Title: Schizosaccharomyces pombe alp5 (Actin-related protein 4)

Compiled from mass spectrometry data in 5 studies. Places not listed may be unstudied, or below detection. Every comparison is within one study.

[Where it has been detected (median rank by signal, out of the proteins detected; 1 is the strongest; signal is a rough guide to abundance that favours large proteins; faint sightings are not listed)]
- cultured cells: rank 900 of 2400 (3 studies, 860 to 1300)

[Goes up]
- culture medium of Schizosaccharomyces pombe cells grown in defined synthetic medium for 12 h; phosphate starvation for 12 h vs phosphate-replete medium: 7.1-fold (n=3)

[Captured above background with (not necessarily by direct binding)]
- anti-GFP pull-downs of MNase-solubilized chromatin from fission yeast cells; GFP-CENP-A (Cnp1) pull-down vs untagged control: 31-fold (n=4)
- anti-GFP pull-downs from fission yeast cells; Hap2-GFP pull-down vs untagged control: 18000-fold (n=3)